**Proteins of Plasmodium falciparum 3D7 asexual blood-stage parasites and their human host red blood cells (rows 1–280 of 5897)**

Plasmodium falciparum 3D7 parasites were grown in human red blood cells through the asexual blood stage. They were treated with DMSO or with one of two structurally distinct inhibitors of the parasite chaperone Hsp90, geldanamycin or XL888. Parasite pellets were lysed by sonication and the soluble proteins were digested for label-free mass spectrometry. Both parasite and human host proteins were identified, and treated and untreated samples are pooled here.

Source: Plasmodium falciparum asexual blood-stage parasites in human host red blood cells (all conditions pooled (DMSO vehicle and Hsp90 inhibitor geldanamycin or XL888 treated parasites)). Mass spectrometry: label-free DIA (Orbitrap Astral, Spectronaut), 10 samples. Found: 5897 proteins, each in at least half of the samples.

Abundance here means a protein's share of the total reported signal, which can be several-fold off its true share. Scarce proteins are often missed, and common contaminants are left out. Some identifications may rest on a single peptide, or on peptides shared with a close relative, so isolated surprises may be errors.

1. SLC4A1 Band 3 anion transport protein [P02730] from Homo sapiens — 25000 ppm
2. SPTB Spectrin beta chain, erythrocytic [P11277] from Homo sapiens — 12000 ppm
3. SLC2A1 Solute carrier family 2, facilitated glucose transporter member 1 [P11166] from Homo sapiens — 11000 ppm
4. ACTB Actin, cytoplasmic 1 [P60709] from Homo sapiens — 8800 ppm
5. ANK1 Ankyrin-1 [P16157] from Homo sapiens — 8500 ppm
6. PF3D7_1324900 L-lactate dehydrogenase [Q76NM3] — 8200 ppm
7. SPTA1 Spectrin alpha chain, erythrocytic 1 [P02549] from Homo sapiens — 8100 ppm
8. PF3D7_0708400 Heat shock protein 90 [Q8IC05] — 7700 ppm
9. PF3D7_0831700 Heat shock 70 kDa protein [K7NTP5] — 6900 ppm
10. EEF1A1 Elongation factor 1-alpha 1 [P68104] from Homo sapiens — 6800 ppm
11. PF3D7_1462800 Glyceraldehyde-3-phosphate dehydrogenase [Q8IKK7] — 5700 ppm
12. PF3D7_0917900 Heat shock protein 70 [Q8I2X4] — 5400 ppm
13. PF3D7_0818900 Heat shock 70 kDa protein [Q8IB24] — 5300 ppm
14. EPB42 Protein 4.2 [P16452] from Homo sapiens — 5200 ppm
15. PF3D7_1357000 Elongation factor 1-alpha [Q8I0P6] — 5100 ppm
16. PF3D7_1105000 Histone H4 [Q8IIV2] — 5000 ppm
17. HSPA1L Heat shock 70 kDa protein 1-like [P34931] from Homo sapiens — 4900 ppm
18. EPB41 Protein 4.1 [P11171] from Homo sapiens — 4800 ppm
19. ENO Enolase [Q8IJN7] — 4700 ppm
20. PRDX2 Peroxiredoxin-2 [P32119] from Homo sapiens — 4400 ppm
21. DMTN Dematin [Q08495] from Homo sapiens — 4000 ppm
22. PF3D7_0827900 Protein disulfide-isomerase [C0H4Y6] — 4000 ppm
23. FBPA Fructose-bisphosphate aldolase [Q7KQL9] — 3800 ppm
24. PF3D7_0610400 Histone H3 [C6KSV0] — 3700 ppm
25. STOM Stomatin [P27105] from Homo sapiens — 3600 ppm
26. ADD2 Beta-adducin [P35612] from Homo sapiens — 3600 ppm
27. TPM3 Tropomyosin alpha-3 chain [P06753] from Homo sapiens — 3500 ppm
28. PF3D7_1105100 Histone H2B [Q8IIV1] — 3500 ppm
29. PF3D7_1120100 Phosphoglycerate mutase [Q8IIG6] — 3400 ppm
30. PMT Phosphoethanolamine N-methyltransferase [Q8IDQ9] — 3400 ppm
31. PF3D7_0922200 S-adenosylmethionine synthase [Q7K6A4] — 3400 ppm
32. HSP90AA1 Heat shock protein HSP 90-alpha [P07900] from Homo sapiens — 3100 ppm
33. PGK Phosphoglycerate kinase [P27362] — 3000 ppm
34. PF3D7_0626800 Pyruvate kinase [C6KTA4] — 2800 ppm
35. ADD1 Alpha-adducin [P35611] from Homo sapiens — 2700 ppm
36. PF3D7_1126200 40S ribosomal protein S18, putative [Q8IIA2] — 2600 ppm
37. PF3D7_1134000 Heat shock protein 70 [Q8II24] — 2600 ppm
38. PF3D7_1012400 Hypoxanthine phosphoribosyltransferase [Q8IJS1] — 2600 ppm
39. PF3D7_0500800 Mature parasite-infected erythrocyte surface antigen [Q8I492] — 2500 ppm
40. PF3D7_0320900 Histone H2A [O97320] — 2400 ppm
41. ERC Endoplasmic reticulum-resident calcium binding protein [Q8IIR7] — 2400 ppm
42. ALBA3 Endonuclease ALBA3 [Q8IJX8] — 2400 ppm
43. PF3D7_0322000 Peptidyl-prolyl cis-trans isomerase [Q76NN7] — 2400 ppm
44. PF3D7_1204300 Eukaryotic translation initiation factor 5A [Q8I603] — 2400 ppm
45. PF3D7_0102200 Ring-infected erythrocyte surface antigen [Q8I0U6] — 2300 ppm
46. PF3D7_0714000 Histone H2B [Q8IBV7] — 2200 ppm
47. RHAG Ammonium transporter Rh type A [Q02094] from Homo sapiens — 2200 ppm
48. PF3D7_0520000 40S ribosomal protein S9, putative [Q8I3R0] — 2200 ppm
49. PF3D7_0925900 Parasitophorous vacuolar protein 5, putative [Q8I2Q0] — 2200 ppm
50. PF3D7_1451100 Elongation factor 2 [Q8IKW5] — 2200 ppm
51. PF3D7_1004000 60S ribosomal protein L13, putative [Q8IJZ7] — 2100 ppm
52. PF3D7_1117700 GTP-binding nuclear protein [Q7KQK6] — 2100 ppm
53. PF3D7_0422400 40S ribosomal protein S19 [Q8IFP2] — 2100 ppm
54. PF3D7_1471100 Exported protein 2 [Q8IKC8] — 2100 ppm
55. CA1 Carbonic anhydrase 1 [P00915] from Homo sapiens — 2000 ppm
56. ALBA1 DNA/RNA-binding protein ALBA1 [Q8IAX8] — 2000 ppm
57. PF3D7_1222300 Endoplasmin, putative [Q8I0V4] — 2000 ppm
58. CD47 Leukocyte surface antigen CD47 [Q08722] from Homo sapiens — 1900 ppm
59. PF3D7_0317600 40S ribosomal protein S11, putative [O77381] — 1900 ppm
60. PF3D7_0517000 60S ribosomal protein L12, putative [Q8I3T8] — 1900 ppm
61. 14-3-3I 14-3-3 protein I [C0H4V6] — 1900 ppm
62. PF3D7_1103100 60S acidic ribosomal protein P1, putative [Q8IIX0] — 1900 ppm
63. PF3D7_1130200 60S acidic ribosomal protein P0 [Q8II61] — 1900 ppm
64. PF3D7_1468700 RNA helicase [Q8IKF0] — 1900 ppm
65. ACT1 Actin-1 [Q8I4X0] — 1900 ppm
66. PF3D7_0507100 60S ribosomal protein L4 [Q8I431] — 1900 ppm
67. RHCE Blood group Rh(CE) polypeptide [P18577] from Homo sapiens — 1900 ppm
68. PF3D7_1466100 Serine/threonine-protein phosphatase [Q8IKH5] — 1900 ppm
69. PRDX1 Peroxiredoxin-1 [Q06830] from Homo sapiens — 1800 ppm
70. PF3D7_1428300 Proliferation-associated protein 2g4, putative [Q8ILI2] — 1800 ppm
71. UBB/UBC/RPS27A/… Polyubiquitin-B [P0CG47] from Homo sapiens — 1800 ppm
72. RPS12 Small ribosomal subunit protein eS12 [O97249] — 1800 ppm
73. TMOD1 Tropomodulin-1 [P28289] from Homo sapiens — 1800 ppm
74. PF3D7_1465900 40S ribosomal protein S3 [Q8IKH8] — 1800 ppm
75. HSPA1A/HSPA1B Heat shock 70 kDa protein 1A [P0DMV8] from Homo sapiens — 1700 ppm
76. PNP Purine nucleoside phosphorylase [Q8I3X4] — 1700 ppm
77. PF3D7_1408600 40S ribosomal protein S8 [Q8IM10] — 1700 ppm
78. PF3D7_1358800 40S ribosomal protein S15 [Q8IDB0] — 1700 ppm
79. PF3D7_0813300 Nucleoplasmin-like domain-containing protein [C0H4U4] — 1700 ppm
80. PF3D7_1229400 L-dopachrome isomerase [Q8I5C5] — 1700 ppm
81. M1AAP Aminopeptidase N [O96935] — 1700 ppm
82. MPP1 55 kDa erythrocyte membrane protein [Q00013] from Homo sapiens — 1700 ppm
83. PF3D7_1456800 H(+)-exporting diphosphatase [Q8IKR1] — 1700 ppm
84. RPS2 Small ribosomal subunit protein uS2 [Q8IJD4] — 1700 ppm
85. PF3D7_0936800 Plasmodium RESA N-terminal domain-containing protein [Q8I2F2] — 1700 ppm
86. TPI Triosephosphate isomerase [Q7KQM0] — 1700 ppm
87. INO1 Inositol-3-phosphate synthase 1 [Q8I3Y8] — 1700 ppm
88. GAPDH Glyceraldehyde-3-phosphate dehydrogenase [P04406] from Homo sapiens — 1700 ppm
89. PF3D7_0919000 Nucleosome assembly protein [Q8I2W3] — 1600 ppm
90. YWHAB 14-3-3 protein beta/alpha [P31946] from Homo sapiens — 1600 ppm
91. PF3D7_1324400 PRELI domain-containing protein, putative [Q8IE73] — 1600 ppm
92. PF3D7_1006800 Single-strand telomeric DNA-binding protein GBP2, putative [Q8IJX3] — 1600 ppm
93. PF3D7_0424600 Plasmodium RESA N-terminal domain-containing protein [Q8IFM0] — 1600 ppm
94. PF3D7_1121600 Exported protein 1 [Q8IIF0] — 1600 ppm
95. PF3D7_1118200 Heat shock protein 90, putative [Q8III6] — 1500 ppm
96. SELENBP1 Methanethiol oxidase [Q13228] from Homo sapiens — 1500 ppm
97. DEFA1/DEFA3 Neutrophil defensin 1 [P59665] from Homo sapiens — 1500 ppm
98. PMIII Plasmepsin III [Q8IM15] — 1500 ppm
99. PF3D7_1421200 40S ribosomal protein S25 [Q8ILN8] — 1500 ppm
100. PF3D7_0316800 40S ribosomal protein S15A, putative [O77395] — 1500 ppm
101. LAP Leucine aminopeptidase [Q8IL11] — 1500 ppm
102. H2AC21 Histone H2A type 2-B [Q8IUE6] from Homo sapiens — 1500 ppm
103. PF3D7_1447000 40S ribosomal protein S5 [Q8IL02] — 1500 ppm
104. PF3D7_1441200 60S ribosomal protein L1, putative [Q8IL58] — 1400 ppm
105. PF3D7_0826700 Receptor for activated c kinase [Q8IBA0] — 1400 ppm
106. MAL3P3.19 Large ribosomal subunit protein P2 [O00806] — 1400 ppm
107. GBP130 Glycophorin-binding protein 130 [Q8I6U8] — 1400 ppm
108. TRX1 Thioredoxin 1 [Q7KQL8] — 1400 ppm
109. PF3D7_0813900 40S ribosomal protein S16, putative [Q8IAX5] — 1400 ppm
110. PF3D7_0516200 40S ribosomal protein S11 [A0A5K1K925] — 1400 ppm
111. PF3D7_1461300 40S ribosomal protein S28e, putative [Q8IKL9] — 1400 ppm
112. PF3D7_1242700 40S ribosomal protein S17, putative [Q8I502] — 1400 ppm
113. FLOT2 Flotillin-2 [Q14254] from Homo sapiens — 1300 ppm
114. PMIV Plasmepsin IV [Q8IM16] — 1300 ppm
115. PF3D7_1115600 Peptidyl-prolyl cis-trans isomerase [Q8IIK8] — 1300 ppm
116. PF3D7_1105400 40S ribosomal protein S4 [Q8IIU8] — 1300 ppm
117. Pfn Profilin [Q8I2J4] — 1300 ppm
118. PF14_0257 Acidic leucine-rich nuclear phosphoprotein 32-related protein [Q8ILI6] — 1300 ppm
119. BLVRB Flavin reductase (NADPH) [P30043] from Homo sapiens — 1300 ppm
120. AK1 Adenylate kinase 1 [Q8IJV6] — 1300 ppm
121. PF3D7_1424100 60S ribosomal protein L5, putative [Q8ILL3] — 1300 ppm
122. PF3D7_0532300 Plasmodium RESA N-terminal domain-containing protein [Q8I3F1] — 1300 ppm
123. ALBA4 DNA/RNA-binding protein ALBA4 [A0A5K1K8Y8] — 1300 ppm
124. PF3D7_0702400 Small exported membrane protein 1 [Q8IC43] — 1300 ppm
125. FLOT1 Flotillin-1 [O75955] from Homo sapiens — 1300 ppm
126. PF3D7_1338300 Elongation factor 1-gamma, putative [A0A5K1K967] — 1300 ppm
127. ACTBL2 Beta-actin-like protein 2 [Q562R1] from Homo sapiens — 1300 ppm
128. PF3D7_1224300 Polyadenylate-binding protein [Q8I5H4] — 1300 ppm
129. PF3D7_1323100 60S ribosomal protein L6, putative [Q8IE85] — 1300 ppm
130. IMPDH2 Inosine-5'-monophosphate dehydrogenase 2 [P12268] from Homo sapiens — 1200 ppm
131. PF3D7_0903200 Ras-related protein RAB7 [C0H516] — 1200 ppm
132. PF3D7_1424400 60S ribosomal protein L7a [Q8ILL2] — 1200 ppm
133. PF3D7_0307200 60S ribosomal protein L7, putative [O97250] — 1200 ppm
134. ADA Adenosine deaminase [Q8IJA9] — 1200 ppm
135. CD59 CD59 glycoprotein [P13987] from Homo sapiens — 1200 ppm
136. PF3D7_1352500 Thioredoxin-related protein, putative [Q8IDH5] — 1200 ppm
137. FP2A Falcipain-2a [Q8I6U4] — 1200 ppm
138. PF3D7_0505800 Small ubiquitin-related modifier [Q8I444] — 1200 ppm
139. PF3D7_1414300 60S ribosomal protein L10, putative [Q8ILV2] — 1200 ppm
140. PF3D7_1436000 Glucose-6-phosphate isomerase [Q8ILA4] — 1200 ppm
141. AHNAK2 Protein AHNAK2 [Q8IVF2] from Homo sapiens — 1200 ppm
142. APP Aminopeptidase P [A0A144A2H0] — 1200 ppm
143. PF3D7_1203700 Nucleosome assembly protein [Q8I608] — 1200 ppm
144. PF3D7_0618300 60S ribosomal protein L27a, putative [C6KT23] — 1200 ppm
145. PF3D7_0627500 Protein DJ-1 [C6KTB1] — 1200 ppm
146. PF3D7_1034900 methionine--tRNA ligase [Q8IJ60] — 1100 ppm
147. pdx1 Pyridoxal 5'-phosphate synthase subunit Pdx1 [C6KT50] — 1100 ppm
148. PF3D7_1104400 Thioredoxin-like mero protein [Q8IIV8] — 1100 ppm
149. PF3D7_0532100 Early transcribed membrane protein 5 [A0A5K1K7X4] — 1100 ppm
150. PF3D7_0217800 40S ribosomal protein S26 [O96258] — 1100 ppm
151. PF3D7_1215300 10 kDa chaperonin [Q8I5Q3] — 1100 ppm
152. PF3D7_0416800 Small GTP-binding protein sar1 [Q8I1S0] — 1100 ppm
153. PF3D7_0209800 RNA helicase [Q9TY94] — 1100 ppm
154. PF3D7_0813400 Uncharacterized protein [C0H4U5] — 1100 ppm
155. ALBA2 DNA/RNA-binding protein ALBA2 [Q8IDN4] — 1100 ppm
156. PF3D7_1460700 60S ribosomal protein L27 [Q8IKM5] — 1100 ppm
157. PF3D7_1351400 60S ribosomal protein L17, putative [Q8IDI5] — 1100 ppm
158. DPAP1 Dipeptidyl aminopeptidase 1 [Q8IIJ9] — 1000 ppm
159. PMII Plasmepsin II [Q8I6V3] — 1000 ppm
160. PF3D7_0719700 40S ribosomal protein S10, putative [Q8IBQ5] — 1000 ppm
161. PF3D7_1033400 Haloacid dehalogenase-like hydrolase [Q8IJ74] — 1000 ppm
162. PF3D7_1302800 40S ribosomal protein S7 [Q8IET7] — 1000 ppm
163. PF3D7_0619400 Cell division cycle protein 48 homologue, putative [C6KT34] — 1000 ppm
164. CAT Catalase [P04040] from Homo sapiens — 1000 ppm
165. HOP Hsp70-Hsp90 organising protein [Q8ILC1] — 1000 ppm
166. PF3D7_1033200 Early transcribed membrane protein 10.2 [Q8IJ76] — 1000 ppm
167. PF3D7_0501300 Skeleton-binding protein 1 [Q8I487] — 990 ppm
168. PF3D7_0415900 Ribosomal protein L15 [C0H4A6] — 990 ppm
169. PF3D7_1453700 HSP90 co-chaperone p23 [Q8IKU1] — 980 ppm
170. PF3D7_1132200 T-complex protein 1 subunit alpha [Q8II43] — 980 ppm
171. PF3D7_1237700 DUF4149 domain-containing protein [Q8I546] — 980 ppm
172. PF3D7_0803800 Proteasome subunit beta [Q7K6A9] — 970 ppm
173. PF10_0084 Tubulin beta chain [Q7KQL5] — 970 ppm
174. PF3D7_1342000 40S ribosomal protein S6 [Q8IDR9] — 960 ppm
175. RhopH2 High molecular weight rhoptry protein 2 [C0H571] — 960 ppm
176. PF3D7_1460300 60S ribosomal protein L29 [C6S3J6] — 960 ppm
177. PF3D7_0319600 Elongation factor 1-delta, putative [O97319] — 950 ppm
178. PF3D7_0516900 60S ribosomal protein L2 [Q8I3T9] — 950 ppm
179. PF3D7_0525100 Long-chain-fatty-acid--CoA ligase [Q8I3L4] — 940 ppm
180. PF3D7_0702500 Uncharacterized protein [Q8IC42] — 930 ppm
181. PF3D7_1338200 60S ribosomal protein L6, putative [A0A5K1K8V8] — 930 ppm
182. P113 Surface protein P113 [Q8ILP3] — 920 ppm
183. PF3D7_0913200 Elongation factor 1-beta [Q8I320] — 920 ppm
184. RPS3A Small ribosomal subunit protein eS1 [O97313] — 910 ppm
185. PF3D7_0401800 Plasmodium RESA N-terminal domain-containing protein [Q8I207] — 910 ppm
186. PF3D7_0708800 Heat shock protein 110 [Q8IC01] — 900 ppm
187. PF3D7_1416500 Glutamate dehydrogenase [Q8ILT0] — 900 ppm
188. PF3D7_0935900 Ring-exported protein 1 [Q8I2G1] — 890 ppm
189. TRXR Thioredoxin reductase [P61076] — 890 ppm
190. PF3D7_1308300 40S ribosomal protein S27 [Q8IEN2] — 890 ppm
191. PF3D7_1344200 Endoplasmic reticulum chaperone GRP170 [C0H5H0] — 890 ppm
192. PF3D7_1357800 T-complex protein 1 subunit delta [C0H5I7] — 890 ppm
193. PF3D7_1350100 Lysine--tRNA ligase [Q8IDJ8] — 880 ppm
194. PF3D7_0316600 Formate-nitrite transporter [O77389] — 870 ppm
195. PF3D7_1341200 60S ribosomal protein L18a [Q8IDS6] — 870 ppm
196. PCNA1 Proliferating cell nuclear antigen 1 [P61074] — 870 ppm
197. PF3D7_1129000 Spermidine synthase [Q8II73] — 860 ppm
198. FLN Falcilysin [Q76NL8] — 860 ppm
199. PMI Plasmepsin I [Q7KQM4] — 860 ppm
200. PF3D7_0306900 40S ribosomal protein S23, putative [O97248] — 850 ppm
201. PF3D7_1426100 Nascent polypeptide-associated complex subunit beta [Q8ILK2] — 850 ppm
202. PF3D7_1353800 Proteasome subunit alpha type [Q8IDG3] — 850 ppm
203. PF3D7_0312800 60S ribosomal protein L26, putative [O77364] — 850 ppm
204. PF3D7_0102900 aspartate--tRNA ligase [Q8I2B1] — 850 ppm
205. PF3D7_1434800 Mitochondrial acidic protein MAM33, putative [Q8ILB6] — 840 ppm
206. PFE1050w Adenosylhomocysteinase [P50250] — 840 ppm
207. PF3D7_1011800 PRE-binding protein [Q8IJS7] — 830 ppm
208. PF3D7_0716800 Eukaryotic translation initiation factor 3 subunit I [Q8IBT2] — 830 ppm
209. PF3D7_0624000 Phosphotransferase [C6KT76] — 810 ppm
210. PF3D7_1331800 60S ribosomal protein L23, putative [Q8IE09] — 810 ppm
211. PF3D7_0524000 Karyopherin beta [Q8I3M5] — 810 ppm
212. PF3D7_0731600 Acyl-CoA synthetase [Q8I6Z1] — 800 ppm
213. PF3D7_1142500 60S ribosomal protein L28 [Q8IHU0] — 800 ppm
214. PF3D7_1226300 Haloacid dehalogenase-like hydrolase, putative [Q8I5F4] — 800 ppm
215. PF3D7_1401400 Early transcribed membrane protein 14.1 [Q7KQM5] — 800 ppm
216. RhopH3 High molecular weight rhoptry protein 3 [Q8I395] — 800 ppm
217. PF3D7_1015600 Heat shock protein 60 [Q8IJN9] — 790 ppm
218. PF3D7_0722400 Obg-like ATPase 1 [Q8IBM9] — 780 ppm
219. PF3D7_0936000 Ring-exported protein 2 [Q8I2G0] — 780 ppm
220. PF3D7_0934500 V-type proton ATPase subunit E, putative [Q8I2H3] — 780 ppm
221. PF3D7_1454700 6-phosphogluconate dehydrogenase, decarboxylating [Q8IKT2] — 770 ppm
222. PF3D7_1470900 Proteasome subunit beta [Q8IKC9] — 770 ppm
223. PF3D7_1216200 Glycerol-3-phosphate dehydrogenase [Q8I5P5] — 760 ppm
224. PF3D7_1027800 60S ribosomal protein L3 [Q8IJC6] — 760 ppm
225. PF3D7_1309100 60S ribosomal protein L24, putative [Q8IEM3] — 760 ppm
226. PF3D7_1037300 ADP/ATP translocase [Q8IJ34] — 760 ppm
227. PF3D7_0915400 Probable ATP-dependent 6-phosphofructokinase [Q8I2Z8] — 760 ppm
228. PF3D7_1142600 60S ribosomal protein L35ae, putative [Q8IHT9] — 760 ppm
229. RAP2B Ras-related protein Rap-2b [P61225] from Homo sapiens — 760 ppm
230. PF3D7_1431700 60S ribosomal protein L14, putative [Q8ILE8] — 760 ppm
231. PF3D7_1144000 40S ribosomal protein S21 [Q8IHS5] — 760 ppm
232. PF3D7_0320300 T-complex protein 1 subunit epsilon [O97282] — 750 ppm
233. PF3D7_0202500 Early transcribed membrane protein 2 [O96128] — 750 ppm
234. CAPNS1 Calpain small subunit 1 [P04632] from Homo sapiens — 750 ppm
235. PF3D7_1437900 HSP40, subfamily A [Q8IL88] — 750 ppm
236. HSP90B1 Endoplasmin [P14625] from Homo sapiens — 740 ppm
237. PF3D7_1129100 Parasitophorous vacuolar protein 1 [Q8II72] — 740 ppm
238. MAL3P3.6 T-complex protein 1 subunit eta [O77323] — 730 ppm
239. PF3D7_1341300 60S ribosomal protein L18-2, putative [C0H5G3] — 730 ppm
240. BCAM Basal cell adhesion molecule [P50895] from Homo sapiens — 730 ppm
241. PF3D7_0608700 T-complex protein 1 subunit zeta [C6KST5] — 730 ppm
242. PF3D7_0923900 Polyadenylate-binding protein 2, putative [Q8I2R8] — 730 ppm
243. PF3D7_0721600 40S ribosomal protein S5, putative [Q8IBN5] — 730 ppm
244. PF3D7_0814000 60S ribosomal protein L13 [Q8IAX6] — 720 ppm
245. RAP1B Ras-related protein Rap-1b [P61224] from Homo sapiens — 720 ppm
246. PF3D7_1323400 60S ribosomal protein L23 [Q8IE82] — 720 ppm
247. PF3D7_0501200 Parasite-infected erythrocyte surface protein [Q8I488] — 720 ppm
248. BSG Basigin [P35613] from Homo sapiens — 720 ppm
249. PF3D7_0422300 Tubulin alpha chain [Q8IFP3] — 710 ppm
250. PF3D7_1426000 60S ribosomal protein L21 [Q8ILK3] — 710 ppm
251. PF3D7_1109900 60S ribosomal protein L36 [Q8I713] — 700 ppm
252. PF3D7_1317800 40S ribosomal protein S19 [C0H5C2] — 700 ppm
253. PF3D7_1027300 Peroxiredoxin [Q8IJD0] — 700 ppm
254. PF3D7_1144900 Ras-related protein Rab-6 [Q8IHR8] — 690 ppm
255. PF3D7_1201000 Plasmodium RESA N-terminal domain-containing protein [Q8I635] — 690 ppm
256. SLC14A1 Urea transporter 1 [Q13336] from Homo sapiens — 690 ppm
257. PRDX6 Peroxiredoxin-6 [P30041] from Homo sapiens — 690 ppm
258. PF3D7_1357900 Pyrroline-5-carboxylate reductase, putative [Q8IDC6] — 690 ppm
259. PF3D7_1232100 60 kDa chaperonin [Q8I0V3] — 690 ppm
260. PF3D7_1211800 Polyubiquitin [Q7KQK2] — 690 ppm
261. PF3D7_1149000 Antigen 332, DBL-like protein [Q8IHN4] — 680 ppm
262. SLC29A1 Equilibrative nucleoside transporter 1 [Q99808] from Homo sapiens — 680 ppm
263. PF3D7_0214000 CCT-theta [O96220] — 680 ppm
264. TCTP Translationally-controlled tumor protein homolog [Q8I3Z5] — 680 ppm
265. ARF1 ADP-ribosylation factor 1 [Q7KQL3] — 670 ppm
266. PF3D7_0519400 40S ribosomal protein S24 [Q8I3R6] — 670 ppm
267. SHMT Serine hydroxymethyltransferase [Q8I566] — 670 ppm
268. PF3D7_0727400 Proteasome subunit alpha type [Q8IBI3] — 660 ppm
269. PF3D7_1236100 Clustered-asparagine-rich protein [Q8I562] — 660 ppm
270. SPTBN1 Spectrin beta chain, non-erythrocytic 1 [Q01082] from Homo sapiens — 650 ppm
271. PF3D7_0614500 60S ribosomal protein L19 [C6KSY6] — 650 ppm
272. CLAG3.1 Cytoadherence-linked asexual protein 3.1 [O77310] — 650 ppm
273. PF3D7_0916700 RNA-binding protein musashi, putative [Q8I2Y5] — 650 ppm
274. SOD1 Superoxide dismutase [Cu-Zn] [P00441] from Homo sapiens — 650 ppm
275. PF3D7_0517700 Eukaryotic translation initiation factor 3 subunit B [Q8I3T1] — 650 ppm
276. PF3D7_1130100 60S ribosomal protein L38 [Q8II62] — 640 ppm
277. PF3D7_0608500 Proteasome subunit alpha type-2, putative [C6KST3] — 640 ppm
278. PF3D7_1105800 Uncharacterized protein [Q8IIU5] — 640 ppm
279. PF3D7_1123900 13 kDa ribonucleoprotein-associated protein, putative [Q8IIC4] — 640 ppm
280. PF3D7_0306300 Glutaredoxin-1 [Q9NLB2] — 630 ppm

Host erythrocyte membrane and cytoskeleton proteins rank near the top: band 3, spectrin, ankyrin-1, proteins 4.1 and 4.2, dematin, adducins and stomatin. Alongside them are abundant parasite glycolytic enzymes (lactate dehydrogenase, GAPDH, enolase, aldolase, phosphoglycerate kinase) and parasite chaperones, including Hsp90 and several Hsp70s. Highly conserved proteins such as actin, histones and heat shock proteins can share peptides between parasite and human, so the species assigned to some of these rows is uncertain.